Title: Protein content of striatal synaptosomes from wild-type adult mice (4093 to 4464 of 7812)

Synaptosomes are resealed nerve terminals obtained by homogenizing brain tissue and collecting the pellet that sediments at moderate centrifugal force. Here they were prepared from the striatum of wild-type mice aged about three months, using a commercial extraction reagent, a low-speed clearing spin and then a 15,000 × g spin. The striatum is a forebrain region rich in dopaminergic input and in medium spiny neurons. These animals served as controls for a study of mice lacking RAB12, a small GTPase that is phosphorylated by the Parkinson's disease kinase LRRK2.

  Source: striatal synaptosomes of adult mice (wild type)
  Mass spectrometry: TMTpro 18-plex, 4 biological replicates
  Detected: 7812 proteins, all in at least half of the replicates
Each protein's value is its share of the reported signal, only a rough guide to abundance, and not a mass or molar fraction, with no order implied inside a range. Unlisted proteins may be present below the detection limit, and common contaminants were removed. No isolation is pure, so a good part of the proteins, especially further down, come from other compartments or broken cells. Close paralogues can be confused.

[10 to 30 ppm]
gene	accession	name	known_location
2610301B20Rik	B1AV75	RIKEN cDNA 2610301B20 gene	
2900026A02Rik	A0A1D5RLN6	RIKEN cDNA 2900026A02 gene	
Aarsd1	Q3THG9	Alanyl-tRNA editing protein Aarsd1	cytoplasm
Adcy8	P97490	Adenylate cyclase type 8	cell membrane and basolateral cell membrane
Ago1	Q8CJG1	Protein argonaute-1	cytoplasm and p-body
Ago3	Q8CJF9	Protein argonaute-3	cytoplasm and p-body
Akap10	O88845	A-kinase anchor protein 10, mitochondrial	mitochondrion and membrane
Aktip	Q64362	AKT-interacting protein	cytoplasm and cell membrane
Alpl	P09242	Alkaline phosphatase, tissue-nonspecific isozyme	cell membrane and extracellular vesicle membrane
Amt	Q8CFA2	Aminomethyltransferase, mitochondrial	mitochondrion
Anxa2	P07356	Annexin A2	secreted and extracellular space
Arhgap10	Q6Y5D8	Rho GTPase-activating protein 10	cytoplasm and perinuclear region
Arhgef6	Q8K4I3	Rho guanine nucleotide exchange factor 6	cell projection and lamellipodium
Arrb2	Q91YI4	Beta-arrestin-2	cytoplasm and nucleus
Aspm	Q8CJ27	Abnormal spindle-like microcephaly-associated protein homolog	cytoplasm and cytoskeleton
Atg16l1	Q8C0J2	Autophagy-related protein 16-1	cytoplasm and preautophagosomal structure membrane
Atp11a	P98197	Phospholipid-transporting ATPase IH	cell membrane and early endosome
Atp11b	Q6ZQ17	Phospholipid-transporting ATPase	
Atp13a1	Q9EPE9	Endoplasmic reticulum transmembrane helix translocase	endoplasmic reticulum
Atp6v1g1	Q9CR51	V-type proton ATPase subunit G 1	apical cell membrane
Babam1	Q3UI43	BRISC and BRCA1-A complex member 1	cytoplasm and nucleus
Babam2	Q8K3W0	BRISC and BRCA1-A complex member 2	cytoplasm and nucleus
Banf1	O54962	Barrier-to-autointegration factor	nucleus and chromosome
Bcar1	Q61140	Breast cancer anti-estrogen resistance protein 1	cell junction and focal adhesion
C1ql3	Q9ESN4	Complement C1q-like protein 3	secreted
Capn1	O35350	Calpain-1 catalytic subunit	cytoplasm and cell membrane
Cars2	Q8BYM8	Probable cysteine--tRNA ligase, mitochondrial	mitochondrion
Ccdc63	Q8CDV6	Coiled-coil domain-containing protein 63	
Ccdc85a	E0CX32	Coiled-coil domain-containing protein 85A	
Ccdc93	Q7TQK5	Coiled-coil domain-containing protein 93	early endosome
Cd151	O35566	CD151 antigen	cell membrane
Cdh6	P97326	Cadherin-6	cell membrane
Celf5	A0A5F8MPH2	CUGBP, Elav-like family member 5	
Cep104	Q80V31	Centrosomal protein of 104 kDa	cell projection and cilium
Cfap418	Q3UJP5	Cilia- and flagella-associated protein 418	cytoplasm and photoreceptor inner segment
Chgb	P16014	Secretogranin-1	secreted
Chm	Q9QXG2	Rab proteins geranylgeranyltransferase component A 1	cytoplasm and cytosol
Cnot3	Q8K0V4	CCR4-NOT transcription complex subunit 3	nucleus and cytoplasm
Cox14	Q8BH51	Cytochrome c oxidase assembly protein COX14	mitochondrion
Cox4i2	Q91W29	Cytochrome c oxidase subunit 4 isoform 2, mitochondrial	mitochondrion
Cps1	Q8C196	Carbamoyl-phosphate synthase [ammonia], mitochondrial	mitochondrion and nucleus
Crabp2	P22935	Cellular retinoic acid-binding protein 2	cytoplasm and endoplasmic reticulum
Csmd1	Q923L3	CUB and sushi domain-containing protein 1	membrane
Csnk1a1	E9Q3W1	Casein kinase I isoform alpha	
Cstf2	B3V097	BetaCstF-64 variant 3	
Ctnna3	Q65CL1	Catenin alpha-3	cytoplasm and cytoskeleton
Dcaf8	Q8N7N5	DDB1- and CUL4-associated factor 8	nucleus and cytoplasm
Ddi2	A2ADY9	Protein DDI1 homolog 2	cytoplasm and cytosol
Dennd1a	Q8K382	DENN domain-containing protein 1A	cytoplasmic vesicle and clathrin-coated vesicle membrane
Dgkg	Q91WG7	Diacylglycerol kinase gamma	membrane and cytoplasm
Dnajb12	Q8C4C9	DnaJ homolog subfamily B member 12	
Dnajc7	Q9QYI3	DnaJ homolog subfamily C member 7	cytoplasm and nucleus
Dpp9	Q8BVG4	Dipeptidyl peptidase 9	cytoplasm and cytosol
Dyrk1a	Q61214	Dual specificity tyrosine-phosphorylation-regulated kinase 1A	nucleus
Dyrk1b	Q9Z188	Dual specificity tyrosine-phosphorylation-regulated kinase 1B	nucleus and nucleolus
Ei24	Q61070	Etoposide-induced protein 2.4	nucleus and cytoplasm
Eif2b5	Q8CHW4	Translation initiation factor eIF2B subunit epsilon	cytoplasm and cytosol
Elapor2	Q3UZV7	Endosome/lysosome-associated apoptosis and autophagy regulator family member 2	cell membrane
Elp1	Q7TT37	Elongator complex protein 1	cytoplasm and nucleus
Emc3	Q99KI3	ER membrane protein complex subunit 3	endoplasmic reticulum
Endog	O08600	Endonuclease G, mitochondrial	mitochondrion
Etnk1	Q9D4V0	Ethanolamine kinase 1	cytoplasm
Fan1	Q69ZT1	Fanconi-associated nuclease 1	nucleus
Fbxl4	Q8BH70	F-box/LRR-repeat protein 4	cytoplasm and nucleus
Fcsk	Q7TMC8	L-fucose kinase	
Fdx2	Q9CPW2	Ferredoxin-2, mitochondrial	mitochondrion
Fdxr	Q61578	NADPH:adrenodoxin oxidoreductase, mitochondrial	mitochondrion
Flnc	Q8VHX6	Filamin-C	cytoplasm and membrane
Galk2	Q68FH4	N-acetylgalactosamine kinase	
Galnt17	Q7TT15	Polypeptide N-acetylgalactosaminyltransferase 17	Golgi
Galnt2	Q6PB93	Polypeptide N-acetylgalactosaminyltransferase 2	Golgi and secreted
Gatm	Q9D964	Glycine amidinotransferase, mitochondrial	mitochondrion
Gcc1	Q9D4H2	GRIP and coiled-coil domain-containing protein 1	cytoplasm and Golgi
Gid8	Q9D7M1	Glucose-induced degradation protein 8 homolog	cytoplasm and nucleus
Gigyf2	Q6Y7W8	GRB10-interacting GYF protein 2	
Gpc6	Q8R3X6	Glypican-6	
Gpsm1	Q6IR34	G-protein-signaling modulator 1	cytoplasm and cytosol
Grk3	Q3UYH7	G protein-coupled receptor kinase 3	postsynapse and presynapse
Gsdme	Q9Z2D3	Gasdermin-E	cell membrane and cytoplasm
Gys1	Q9Z1E4	Glycogen [starch] synthase, muscle	
Hacl1	Q9QXE0	2-hydroxyacyl-CoA lyase 1	peroxisome
Haghl	Q9DB32	Hydroxyacylglutathione hydrolase-like protein	
Hnrnpdl	D3YTQ3	Heterogeneous nuclear ribonucleoprotein D-like	
Impdh1	P50096	Inosine-5'-monophosphate dehydrogenase 1	cytoplasm and nucleus
Iqcb1	Q8BP00	IQ calmodulin-binding motif-containing protein 1	cytoplasm and cytoskeleton
Irgm1	Q60766	Immunity-related GTPase family M protein 1	Golgi and cell membrane
Irs2	P81122	Insulin receptor substrate 2	cytoplasm and cytosol
Jakmip1	D3Z4U5	Janus kinase and microtubule-interacting protein 1	
Kcnc2	Q14B80	Voltage-gated potassium channel KCNC2	cell membrane and membrane
Kcnh1	Q60603	Voltage-gated delayed rectifier potassium channel KCNH1	cell membrane and nucleus
Kcnip2	Q9JJ69	A-type potassium channel modulatory protein KCNIP2	cell membrane
Kif15	Q6P9L6	Kinesin-like protein KIF15	cytoplasm and cytoskeleton
Kif27	Q7M6Z4	Kinesin-like protein KIF27	cytoplasm and cytoskeleton
Kmt2a	P55200	Histone-lysine N-methyltransferase 2A	nucleus
Larp1	Q6ZQ58	La-related protein 1	cytoplasm and cytoplasmic granule
Lpcat1	Q3TFD2	Lysophosphatidylcholine acyltransferase 1	endoplasmic reticulum and Golgi
Lrrc8d	Q8BGR2	Volume-regulated anion channel subunit LRRC8D	cell membrane and endoplasmic reticulum
Lrrfip1	Q3UZ39	Leucine-rich repeat flightless-interacting protein 1	nucleus and cytoplasm
Ltk	P08923	Leukocyte tyrosine kinase receptor	cell membrane and endoplasmic reticulum
Lynx1	P0DP60	Ly-6/neurotoxin-like protein 1	cell membrane and cell projection
Map2k3	O09110	Dual specificity mitogen-activated protein kinase kinase 3	
Matn4	O89029	Matrilin-4	secreted
Mboat2	Q8R3I2	Membrane-bound glycerophospholipid O-acyltransferase 2	endoplasmic reticulum
Mdga2	Q3UV20	MAM domain-containing glycosylphosphatidylinositol anchor protein 2	
Mdp1	Q9D967	Magnesium-dependent phosphatase 1	
Mertk	Q60805	Tyrosine-protein kinase Mer	cell membrane
Mien1	Q9CQ86	Migration and invasion enhancer 1	cytoplasm and cytosol
Mms19	Q9D071	MMS19 nucleotide excision repair protein homolog	nucleus and cytoplasm
Mrpl1	Q99N96	Large ribosomal subunit protein uL1m	mitochondrion
Mrpl11	Q9CQF0	Large ribosomal subunit protein uL11m	mitochondrion
Mrpl15	Q9CPR5	Large ribosomal subunit protein uL15m	mitochondrion
Mrpl16	Q99N93	Large ribosomal subunit protein uL16m	mitochondrion
Mrpl44	Q9CY73	Large ribosomal subunit protein mL44	mitochondrion
Mrpl48	Q8JZS9	Large ribosomal subunit protein mL48	mitochondrion
Mrpl51	Q9CPY1	Large ribosomal subunit protein mL51	mitochondrion
Mrpl57	Q9CQF8	Large ribosomal subunit protein mL63	mitochondrion
Mrps25	Q9D125	Small ribosomal subunit protein mS25	mitochondrion
Mrps26	Q80ZS3	Small ribosomal subunit protein mS26	mitochondrion
Msmo1	Q9CRA4	Methylsterol monooxygenase 1	endoplasmic reticulum
Mterf2	Q8BKY8	Transcription termination factor 2, mitochondrial	mitochondrion
Mtmr9	Q9Z2D0	Myotubularin-related protein 9	cytoplasm and cell projection
Nacad	Q5SWP3	NAC-alpha domain-containing protein 1	cytoplasm and nucleus
Nbas	E9Q411	Neuroblastoma-amplified sequence	
Nktr	P30415	NK-tumor recognition protein	cell membrane
Nrp1	P97333	Neuropilin-1	mitochondrion and cell membrane
Nt5c3	A0A0N4SW80	5'-nucleotidase, cytosolic III	
Nudt5	Q9JKX6	ADP-sugar pyrophosphatase	nucleus
Ogfr	Q99PG2	Opioid growth factor receptor	cytoplasm and nucleus
Ogfrl1	Q8VE52	Opioid growth factor receptor-like protein 1	
Osbpl3	Q9DBS9	Oxysterol-binding protein-related protein 3	endoplasmic reticulum and cytoplasm
Otud7a	Q8R554	OTU domain-containing protein 7A	cytoplasm and nucleus
P2rx7	Q9Z1M0	P2X purinoceptor 7	cell membrane
P2ry12	Q9CPV9	P2Y purinoceptor 12	cell membrane
Pbdc1	Q9D0B6	Protein PBDC1	
Pbxip1	Q3TVI8	Pre-B-cell leukemia transcription factor-interacting protein 1	cytoplasm and cytoskeleton
Pcdh17	E9PXF0	Protocadherin 17	
Pcdhgb7	Q6NXY6	Pcdhgb7 protein	
Pgm2	Q7TSV4	Phosphopentomutase	cytoplasm and cytosol
Phldb1	Q6PDH0	Pleckstrin homology-like domain family B member 1	
Pigs	Q6PD26	GPI-anchor transamidase component PIGS	endoplasmic reticulum
Pkn2	Q8BWW9	Serine/threonine-protein kinase N2	cytoplasm and nucleus
Ppp6r1	Q7TSI3	Serine/threonine-protein phosphatase 6 regulatory subunit 1	cytoplasm
Prpf18	Q8BM39	Pre-mRNA-splicing factor 18	nucleus
Prpf8	Q99PV0	Pre-mRNA-processing-splicing factor 8	nucleus
Ptma	P26350	Prothymosin alpha	nucleus
Ptpn6	P29351	Tyrosine-protein phosphatase non-receptor type 6	cytoplasm and nucleus
Ptprb	B2RU80	Receptor-type tyrosine-protein phosphatase beta	membrane
Ptprj	Q64455	Receptor-type tyrosine-protein phosphatase eta	cell membrane and cell projection
Puf60	Q3UEB3	Poly(U)-binding-splicing factor PUF60	nucleus
Rab3ip	Q68EF0	Rab-3A-interacting protein	cytoplasm and nucleus
Rapgef1	Q3UHC1	Rap guanine nucleotide exchange factor (GEF) 1	
Rb1cc1	Q9ESK9	RB1-inducible coiled-coil protein 1	nucleus and cytoplasm
Rcan1	Q9JHG6	Calcipressin-1	
Rer1	Q9CQU3	Protein RER1	Golgi
Rnf157	Q3TEL6	E3 ubiquitin ligase Rnf157	cytoplasm
Rtkn	Q8C6B2	Rhotekin	
Scamp2	Q9ERN0	Secretory carrier-associated membrane protein 2	Golgi and recycling endosome membrane
Scd1	P13516	Acyl-CoA desaturase 1	endoplasmic reticulum and microsome membrane
Scg5	P12961	Neuroendocrine protein 7B2	secreted
Scyl1	Q9EQC5	N-terminal kinase-like protein	cytoplasm and cytoskeleton
Sec14l3	Q5SQ27	SEC14-like 3 (S. cerevisiae)	
Serpinh1	P19324	Serpin H1	endoplasmic reticulum
Sez6	Q7TSK2	Seizure protein 6	cell membrane and cell projection
Shtn1	Q8K2Q9	Shootin-1	perikaryon and cell projection
Sidt1	Q6AXF6	SID1 transmembrane family member 1	membrane
Slc5a3	Q9JKZ2	Sodium/myo-inositol cotransporter	apical cell membrane and basolateral cell membrane
Smim20	D3Z7Q2	Small integral membrane protein 20	mitochondrion and secreted
Smpdl3b	P58242	Acid sphingomyelinase-like phosphodiesterase 3b	secreted and cell membrane
Snrpb	P27048	Small nuclear ribonucleoprotein-associated protein B	cytoplasm and cytosol
Spock1	Q62288	Testican-1	secreted and extracellular space
Spryd4	Q91WK1	SPRY domain-containing protein 4	
Spryd7	Q3TFQ1	SPRY domain-containing protein 7	
Srprb	P47758	Signal recognition particle receptor subunit beta	endoplasmic reticulum
Srsf1	Q6PDM2	Serine/arginine-rich splicing factor 1	cytoplasm and nucleus
Srsf4	Q542V3	Serine/arginine-rich-splicing factor 4	
Srsf5	O35326	Serine/arginine-rich splicing factor 5	nucleus
Stam2	O88811	Signal transducing adapter molecule 2	cytoplasm and early endosome membrane
Stat3	P42227	Signal transducer and activator of transcription 3	cytoplasm and nucleus
Ston2	Q8BZ60	Stonin-2	cytoplasm and membrane
Svil	Q8K4L3	Supervillin	cell membrane and cytoplasm
Syap1	Q9D5V6	Synapse-associated protein 1	cytoplasm and perinuclear region
Tanc1	Q0VGY8	Protein TANC1	postsynaptic density
Tbc1d13	Q8R3D1	TBC1 domain family member 13	membrane and cytoplasm
Tbc1d5	Q80XQ2	TBC1 domain family member 5	endosome membrane and cytoplasmic vesicle
Tcea1	P10711	Transcription elongation factor A protein 1	nucleus
Tdrd3	Q91W18	Tudor domain-containing protein 3	cytoplasm and nucleus
Tgoln1	Q62313	Trans-Golgi network integral membrane protein 1	cell membrane and Golgi
Thrap3	Q569Z6	Thyroid hormone receptor-associated protein 3	nucleus and nucleoplasm
Tiam1	Q60610	Rho guanine nucleotide exchange factor TIAM1	cell junction and cell membrane
Tkfc	Q8VC30	Triokinase/FMN cyclase	
Tmcc3	Q8R310	Transmembrane and coiled-coil domain protein 3	endoplasmic reticulum
Tmem132a	Q922P8	Transmembrane protein 132A	Golgi and endoplasmic reticulum
Tmem178b	A0A5F8MQ13	Transmembrane protein 178B	
Tmem205	Q91XE8	Transmembrane protein 205	membrane
Tmem214	Q8BM55	Transmembrane protein 214	endoplasmic reticulum
Tmem38a	Q3TMP8	Trimeric intracellular cation channel type A	sarcoplasmic reticulum membrane and nucleus
Tor1aip1	Q921T2	Torsin-1A-interacting protein 1	nucleus
Trappc1	Q5NCF2	Trafficking protein particle complex subunit 1	Golgi and endoplasmic reticulum
Trappc14	Q3UTZ3	Trafficking protein particle complex subunit 14	cytoplasm and cytoskeleton
Triobp	Q99KW3	TRIO and F-actin-binding protein	nucleus and cytoplasm
Trip4	Q9QXN3	Activating signal cointegrator 1	nucleus and cytoplasm
Trpv6	Q91WD2	Transient receptor potential cation channel subfamily V member 6	cell membrane
Tspan9	Q8BJU2	Tetraspanin-9	membrane
Ttc39c	Q8VE09	Tetratricopeptide repeat protein 39C	
Tulp3	O88413	Tubby-related protein 3	nucleus and cell membrane
Txndc9	Q9CQ79	Thioredoxin domain-containing protein 9	cytoplasm and nucleus
U2af2	P26369	Splicing factor U2AF 65 kDa subunit	nucleus
Ubxn1	Q922Y1	UBX domain-containing protein 1	cytoplasm
Ubxn2b	Q0KL01	UBX domain-containing protein 2B	nucleus and cytoplasm
Uck1	P52623	Uridine-cytidine kinase 1	
Ugt1a7	Q6ZQM8	UDP-glucuronosyltransferase 1A7	endoplasmic reticulum
Upf3b	Q3ULL6	UPF3 regulator of nonsense transcripts homolog B (yeast)	
Vars2	Q3U2A8	Valine--tRNA ligase, mitochondrial	mitochondrion
Vldlr	P98156	Very low-density lipoprotein receptor	membrane and clathrin-coated pit
Vsir	Q9D659	V-type immunoglobulin domain-containing suppressor of T-cell activation	cell membrane
Washc1	Q8VDD8	WASH complex subunit 1	early endosome membrane and recycling endosome membrane
Washc4	Q3UMB9	WASH complex subunit 4	early endosome
Ythdf2	Q91YT7	YTH domain-containing family protein 2	cytoplasm and cytosol
Ythdf3	Q8BYK6	YTH domain-containing family protein 3	cytoplasm and cytosol
Zc3h7b	F8VPP8	Zinc finger CCCH type-containing 7B	

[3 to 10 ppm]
symbol	accession	name	known_location
Abca2	P41234	ATP-binding cassette sub-family A member 2	endosome membrane and lysosome
Abcb10	Q9JI39	ATP-binding cassette sub-family B member 10, mitochondrial	mitochondrion
Abhd14b	Q8VCR7	Putative protein-lysine deacylase ABHD14B	cytoplasm and nucleus
Abraxas2	Q3TCJ1	BRISC complex subunit Abraxas 2	cytoplasm and nucleus
Adck5	Q80V03	Uncharacterized aarF domain-containing protein kinase 5	membrane
Adgra1	Q8C4G9	Adhesion G protein-coupled receptor A1	membrane
Adgrv1	Q8VHN7	Adhesion G-protein coupled receptor V1	cell membrane and cell projection
Akr1e2	Q9DCT1	1,5-anhydro-D-fructose reductase	cytoplasm
Angel2	Q8K1C0	Protein angel homolog 2	
Anxa1	P10107	Annexin A1	nucleus and cytoplasm
Ap1s2	Q9DB50	AP-1 complex subunit sigma-2	Golgi and cytoplasmic vesicle membrane
Apbb1ip	Q8R5A3	Amyloid beta A4 precursor protein-binding family B member 1-interacting protein	cell membrane and cell projection
Arhgef10	Q8C033	Rho guanine nucleotide exchange factor 10	
Arhgef18	Q6P9R4	Rho guanine nucleotide exchange factor 18	cytoplasm and cytoskeleton
Asic4	Q7TNS7	Acid-sensing ion channel 4	cell membrane
AW551984	Q8C1D4	von Willebrand factor A domain-containing protein 5A	
Bace1	P56818	Beta-secretase 1	cell membrane and Golgi
Bckdhb	Q6P3A8	2-oxoisovalerate dehydrogenase subunit beta, mitochondrial	mitochondrion
Bltp2	Q5SYL3	Bridge-like lipid transfer protein family member 2	cell membrane and endoplasmic reticulum
Borcs7	Q9CRC6	BLOC-1-related complex subunit 7	lysosome
Bsdc1	Q80Y55	BSD domain-containing protein 1	
C9orf72	Q6DFW0	Guanine nucleotide exchange factor C9orf72 homolog	nucleus and cytoplasm
Ccdc18	Q640L5	Coiled-coil domain-containing protein 18	cytoplasm and cytoskeleton
Ccdc25	Q78PG9	Coiled-coil domain-containing protein 25	cell membrane and endomembrane system
Ccdc43	Q9CR29	Coiled-coil domain-containing protein 43	
Cdc16	Q8R349	Cell division cycle protein 16 homolog	
Cds1	P98191	Phosphatidate cytidylyltransferase 1	endoplasmic reticulum
Cenpe	Q6RT24	Centromere-associated protein E	cytoplasm and cytoskeleton
Chd1	P40201	Chromodomain-helicase-DNA-binding protein 1	nucleus and cytoplasm
Chdh	Q8BJ64	Choline dehydrogenase, mitochondrial	mitochondrion
Cirbp	P60824	Cold-inducible RNA-binding protein	nucleus and nucleoplasm
Cntnap5b	Q0V8T8	Contactin-associated protein like 5-2	membrane
Commd8	Q9CZG3	COMM domain-containing protein 8	cytoplasm and nucleus
Cspg4	Q8VHY0	Chondroitin sulfate proteoglycan 4	cell membrane and apical cell membrane
Ctsf	Q9R013	Cathepsin F	lysosome
Cux1	Q9JJB6	Protein CASP	
Dazap1	Q9JII5	DAZ-associated protein 1	cytoplasm and nucleus
Drp2	Q05AA6	Dystrophin-related protein 2	postsynaptic density and cell projection
Dusp15	Q8R4V2	Dual specificity protein phosphatase 15	cell membrane
Dync2h1	Q45VK7	Cytoplasmic dynein 2 heavy chain 1	cytoplasm and cytoskeleton
Ecel1	Q9JMI0	Endothelin-converting enzyme-like 1	membrane
Edc4	Q3UJB9	Enhancer of mRNA-decapping protein 4	cytoplasm and p-body
Eef1e1	Q9D1M4	Eukaryotic translation elongation factor 1 epsilon-1	cytoplasm and nucleus
Ehd2	Q8BH64	EH domain-containing protein 2	cell membrane and membrane
Elovl4	Q9EQC4	Very long chain fatty acid elongase 4	endoplasmic reticulum
Enox1	Q8BHR2	Ecto-NOX disulfide-thiol exchanger 1	cell membrane and secreted
Ero1b	Q8R2E9	ERO1-like protein beta	endoplasmic reticulum
Esyt1	Q3U7R1	Extended synaptotagmin-1	endoplasmic reticulum and cell membrane
Fam107a	Q78TU8	Actin-associated protein FAM107A	nucleus and cytoplasm
Fbxo7	Q3U7U3	F-box only protein 7	cytoplasm and nucleus
Fer	P70451	Tyrosine-protein kinase Fer	cytoplasm and cytoskeleton
Galk1	Q9R0N0	Galactokinase	
Gcc2	Q8CHG3	GRIP and coiled-coil domain-containing protein 2	cytoplasm and Golgi
Gfm2	Q8R2Q4	Ribosome-releasing factor 2, mitochondrial	mitochondrion
Gm42957	D6RFQ2	Predicted gene 42957	
Gramd1b	Q80TI0	Protein Aster-B	endoplasmic reticulum and cell membrane
Grip1	Q925T6	Glutamate receptor-interacting protein 1	membrane and cytoplasmic vesicle
H2ax	P27661	Histone H2AX	nucleus and chromosome
Hectd1	Q69ZR2	E3 ubiquitin-protein ligase HECTD1	
Hmgn2	P09602	Non-histone chromosomal protein HMG-17	nucleus and cytoplasm
Hnrnpll	Q921F4	Heterogeneous nuclear ribonucleoprotein L-like	
Hnrnpul1	Q8VDM6	Heterogeneous nuclear ribonucleoprotein U-like protein 1	nucleus
Hspbp1	Q99P31	Hsp70-binding protein 1	
Ift80	Q8K057	Intraflagellar transport protein 80 homolog	cytoplasm and cytoskeleton
Irgq	Q8VIM9	Immunity-related GTPase family Q protein	lysosome and cytoplasmic vesicle
Katnb1	Q8BG40	Katanin p80 WD40 repeat-containing subunit B1	cytoplasm and cytoskeleton
Kcne1l	Q8C1K1	Uncharacterized protein	
Kcnj11	Q61743	ATP-sensitive inward rectifier potassium channel 11	membrane
Klhdc7a	A2APT9	Kelch domain-containing protein 7A	membrane
Kntc1	Q8C3Y4	Kinetochore-associated protein 1	cytoplasm and nucleus
Lims1	Q99JW4	LIM and senescent cell antigen-like-containing domain protein 1	cell junction and focal adhesion
Lmtk2	Q3TYD6	Serine/threonine-protein kinase LMTK2	membrane
Lmtk3	Q5XJV6	Serine/threonine-protein kinase LMTK3	membrane and cell projection
Lpar1	P61793	Lysophosphatidic acid receptor 1	cell surface and cell membrane
Lsm14a	Q8K2F8	Protein LSM14 homolog A	cytoplasm and p-body
Maged2	Q9ER67	Maged2 protein	
Magi3	Q9EQJ9	Membrane-associated guanylate kinase, WW and PDZ domain-containing protein 3	cell membrane and cell junction
Mapk8ip1	Q9WVI9	C-Jun-amino-terminal kinase-interacting protein 1	cytoplasm and perinuclear region
Mast2	Q60592	Microtubule-associated serine/threonine-protein kinase 2	membrane and cytoplasm
Matk	P41242	Megakaryocyte-associated tyrosine-protein kinase	cytoplasm and membrane
Mb21d2	D3Z742	Protein MB21D2	
Mctp1	E9PV86	Multiple C2 and transmembrane domain-containing protein 1	cytoplasmic vesicle and secretory vesicle
Mcur1	Q9CXD6	Mitochondrial calcium uniporter regulator 1	mitochondrion
Mios	Q8VE19	GATOR2 complex protein MIOS	lysosome
Mocs3	A2BDX3	Adenylyltransferase and sulfurtransferase MOCS3	cytoplasm and cytosol
Mpv17	P19258	Mitochondrial inner membrane protein Mpv17	mitochondrion
Mpv17l	Q99MS3	Mpv17-like protein	peroxisome and cytoplasm
Mrpl4	Q9DCU6	Large ribosomal subunit protein uL4m	mitochondrion
Mrps18a	Q99N85	Large ribosomal subunit protein mL66	mitochondrion
Mul1	Q8VCM5	Mitochondrial ubiquitin ligase activator of NFKB 1	mitochondrion and peroxisome
Nars2	Q8BGV0	Asparaginyl-tRNA synthetase	mitochondrion
Nat8l	Q3UGX3	N-acetylaspartate synthetase	cytoplasm and microsome membrane
Nav3	Q80TN7	Neuron navigator 3	nucleus
Nf2	P46662	Merlin	cell membrane and cell projection
Nipa1	Q8BHK1	Magnesium transporter NIPA1	cell membrane and early endosome
Nolc1	E9Q5C9	Nucleolar and coiled-body phosphoprotein 1	nucleus and nucleolus
Nr3c1	P06537	Glucocorticoid receptor	cytoplasm and nucleus
Nub1	P54729	NEDD8 ultimate buster 1	nucleus
Nudt12	Q9DCN1	NAD-capped RNA hydrolase NUDT12	cytoplasm and peroxisome
Obi1	Q8K2Y0	ORC ubiquitin ligase 1	chromosome
Pam16	Q9CQV1	Mitochondrial import inner membrane translocase subunit TIM16	mitochondrion
Panx2	Q6IMP4	Pannexin-2	cell membrane and Golgi
Parl	Q5XJY4	Presenilin-associated rhomboid-like protein, mitochondrial	mitochondrion and nucleus
Pde12	Q3TIU4	2',5'-phosphodiesterase 12	mitochondrion
Pex11b	Q9Z210	Peroxisomal membrane protein 11B	peroxisome
Pgs1	Q8BHF7	CDP-diacylglycerol--glycerol-3-phosphate 3-phosphatidyltransferase, mitochondrial	mitochondrion
Phf8	Q80TJ7	Histone lysine demethylase PHF8	nucleus and nucleolus
Pigu	Q8K358	GPI-anchor transamidase component PIGU	endoplasmic reticulum
Pin4	Q9CWW6	Peptidyl-prolyl cis-trans isomerase NIMA-interacting 4	nucleus and nucleolus
Plcd1	Q8R3B1	1-phosphatidylinositol 4,5-bisphosphate phosphodiesterase delta-1	
Pnpla6	Q3TRM4	Patatin-like phospholipase domain-containing protein 6	endoplasmic reticulum
Pnpla7	A2AJ88	Patatin-like phospholipase domain-containing protein 7	endoplasmic reticulum and lipid droplet
Podxl2	Q8CAE9	Podocalyxin-like protein 2	membrane
Porcn	Q9JJJ7	Protein-serine O-palmitoleoyltransferase porcupine	endoplasmic reticulum
Ppp1r11	G3UZ30	E3 ubiquitin-protein ligase PPP1R11	
Ppp1r16a	Q923M0	Protein phosphatase 1 regulatory subunit 16A	cell membrane
Prrc1	Q3UPH1	Protein PRRC1	Golgi and cytoplasm
Ptpn4	Q9WU22	Tyrosine-protein phosphatase non-receptor type 4	cell membrane and cytoplasm
Ranbp9	P69566	Ran-binding protein 9	cytoplasm and cell membrane
Rbbp7	Q60973	Histone-binding protein RBBP7	nucleus
Scfd2	Q8BTY8	Sec1 family domain-containing protein 2	
Scrg1	O88745	Scrapie-responsive protein 1	secreted
Shisa6	Q3UH99	Protein shisa-6	postsynaptic density membrane
Slc13a5	Q67BT3	Na(+)/citrate cotransporter	cell membrane
Slc25a44	Q3TMC4	Solute carrier family 25 member 44	
Smdt1	Q9DB10	Essential MCU regulator, mitochondrial	mitochondrion
Snx25	E9Q1K0	Sorting nexin-25	
Snx9	Q91VH2	Sorting nexin-9	cytoplasmic vesicle membrane and cell membrane
Sos1	Q62245	Son of sevenless homolog 1	
Stk11	Q9WTK7	Serine/threonine-protein kinase STK11	nucleus and cytoplasm
Syvn1	Q9DBY1	E3 ubiquitin-protein ligase synoviolin	endoplasmic reticulum
Tamalin	Q9JJA9	General receptor for phosphoinositides 1-associated scaffold protein	cytoplasm and perinuclear region
Tma7	Q8K003	Translation machinery-associated protein 7	
Tmco1	Q921L3	Calcium load-activated calcium channel	endoplasmic reticulum and Golgi
Tmem177	Q8BPE4	Transmembrane protein 177	mitochondrion
Tmem186	Q9CR76	Transmembrane protein 186	mitochondrion
Tns3	Q5SSZ5	Tensin-3	cell junction and focal adhesion
Trip11	E9Q512	Thyroid hormone receptor interactor 11	
Trpm3	F4YJP9	Transient receptor potential M3 protein beta 1 variant	
Tspan3	Q9QY33	Tetraspanin-3	membrane
Tspan6	O70401	Tetraspanin-6	membrane
Ttll7	A4Q9F0	Tubulin polyglutamylase TTLL7	cell projection and cilium
Tubgcp3	P58854	Gamma-tubulin complex component 3	cytoplasm and cytoskeleton
Ube2q1	Q7TSS2	Ubiquitin-conjugating enzyme E2 Q1	nucleus and cell projection
Unkl	Q5FWH2	Putative E3 ubiquitin-protein ligase UNKL	cytoplasm and nucleus
Upf2	A2AT37	Regulator of nonsense transcripts 2	cytoplasm and perinuclear region
Usp4	P35123	Ubiquitin carboxyl-terminal hydrolase 4	cytoplasm and nucleus
Vamp4	O70480	Vesicle-associated membrane protein 4	Golgi
Vps35l	Q8BWQ6	VPS35 endosomal protein-sorting factor-like	membrane and endosome
Vps37c	Q8R105	Vacuolar protein sorting-associated protein 37C	late endosome membrane
Zyg11b	Q3UFS0	Protein zyg-11 homolog B	
Zzef1	A0A140LJ04	Zinc finger ZZ-type and EF-hand domain-containing protein 1	